# Erg (Transcriptional regulator ERG) in Mus musculus

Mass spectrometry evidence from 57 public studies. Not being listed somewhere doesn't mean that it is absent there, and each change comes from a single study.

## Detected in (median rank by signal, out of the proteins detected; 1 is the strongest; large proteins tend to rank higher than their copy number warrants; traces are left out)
- liver endothelial cells  no. 970 of 4100 (1 study)
- hematopoietic stem cells  no. 1300 of 4900 (2 studies, 790 to 1800)
- heart endothelial cells  no. 530 of 820 (1 study)
- cerebral microvessels  no. 900 of 2300 (1 study)
- lung endothelial cells  no. 630 of 900 (1 study)
- bEnd.3 cells  no. 1600 of 5300 (2 studies, 1400 to 1900)
- glomerular endothelial cells  no. 1400 of 4000 (1 study)
- bone marrow pro/pre-B cells  no. 1500 of 4200 (1 study)
- AML cells  no. 1900 of 5600 (1 study)
- Hoxb8 progenitor cells  no. 1800 of 4800 (1 study)
- preMegE bone marrow progenitors  no. 1800 of 4200 (1 study)
- kidney glomerulus  no. 2700 of 8800 (1 study)
- fetal liver HSPCs  no. 1800 of 3800 (1 study)
- brain endothelial cells  no. 1900 of 4300 (5 studies, 520 to 3000)
- hematopoietic progenitor cells  no. 2500 of 6600 (1 study)
- glomeruli  no. 3000 of 9700 (1 study)
- blood progenitor cells  no. 2900 of 8300 (1 study)
- liver-recruited macrophages  no. 2200 of 4600 (1 study)
- Hoxb8-FL cells  no. 1700 of 2600 (1 study)
- liver sinusoidal endothelial cells  no. 2800 of 6500 (1 study)
- subcutaneous adipose tissue  no. 3500 of 8700 (1 study)
- bone marrow neutrophils  no. 2600 of 4100 (2 studies, 2400 to 2700)
- visceral adipose tissue  no. 3900 of 8700 (1 study)
- left ventricle  no. 3000 of 4800 (1 study)
- right ventricle  no. 3100 of 4900 (1 study)
- lineage-negative bone marrow cells  no. 2800 of 4000 (1 study)
- lung  no. 3700 of 6600 (11 studies, middle half 3100 to 4000)
- round spermatids  no. 3800 of 7000 (1 study)
- skeletal muscle  no. 3600 of 6100 (2 studies, 2000 to 5100)
- brown adipose tissue  no. 3800 of 7000 (2 studies, 3600 to 4100)
- heart  no. 3600 of 6000 (3 studies, 2500 to 4500)
- glomerulus  no. 3800 of 6300 (3 studies, 2600 to 4500)
- kidney  no. 4800 of 7500 (2 studies, 4100 to 5600)
- forebrain  no. 5300 of 7600 (1 study)

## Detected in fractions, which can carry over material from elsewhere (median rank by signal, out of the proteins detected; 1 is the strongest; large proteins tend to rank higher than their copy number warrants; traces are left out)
- lung, nuclear extract  no. 1700 of 7400 (1 study)
- bone marrow, cytoplasm  no. 1900 of 8000 (1 study)
- brain microvessels, microvascular fragments  no. 2500 of 9100 (1 study)

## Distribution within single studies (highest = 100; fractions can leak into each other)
- glomerular endothelial cells 100

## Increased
- DSS colitis day 80 vs healthy — decellularized extracellular matrix of colon from mice — 2.1x (n=5)
- high-fat diet vs control diet — subcutaneous white adipose tissue of adult male C57BL/6 mice — 3.2x (n=6)

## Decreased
- medium from Atg7 knockout adipocytes vs medium from wild type adipocytes, both on high-fat diet — medium conditioned for 24 h by gonadal white adipose tissue adipocytes from high-fat-diet-fed mice — 3.9x (n=4)
- day 4 neutrophils vs day 0 progenitors, control cells — neutrophils differentiated from mouse Hoxb8 cells for 4 days vs mouse Hoxb8 cell-derived progenitors, before differentiation — 2.5x (n=3)
- 4 weeks vs 1 week of age — kidney of C57BL/6J mice — 3x (n=10)
- Slc6a6 (TauT) knockout vs wild type — Lin-negative leukemia stem cells sorted from spleens of leukemic mice — 1.9x (n=5)
- IgE and IL-4 vs untreated — cultured primary mouse mast cells — 2x (n=4)
- IgE, IL-4 and IL-33 vs untreated — cultured primary mouse mast cells — 2.8x (n=4)
- 24 h 2D culture of primary hepatocytes vs whole liver — primary hepatocytes isolated from liver of adult male C57BL/6NTac mice and 2D-cultured vs liver of adult male C57BL/6NTac mice — quantified only in Liver (n=8)
- 4 weeks vs 1 week of age — spleen of C57BL/6J mice — 1.7x (n=10)

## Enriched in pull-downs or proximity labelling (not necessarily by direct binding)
- wild-type Emu enhancer bait vs Emu enhancer with reversed CORE sequence bait — DNA pull-downs from nuclear extracts of mouse 38B9 pre-B lymphoma cells — 4x (n=6)

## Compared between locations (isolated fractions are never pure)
- isolated brain endothelial cells vs full brain tissue — Mus musculus — quantified only in Brain endothelial cells (n=4)
- lung vs liver, ZT7 — Mus musculus nuclear extract — 3.9x higher (n=3)
- lung vs liver, ZT10 — Mus musculus nuclear extract — 5.2x higher (n=3)
- mesangial cells vs endothelial cells — Mus musculus — quantified only in endothelial (n=5)
- podocytes vs endothelial cells — Mus musculus — quantified only in endothelial (n=5)
- preCFU-E vs preMegE, both wild type — Mus musculus — 5.1x lower (n=3)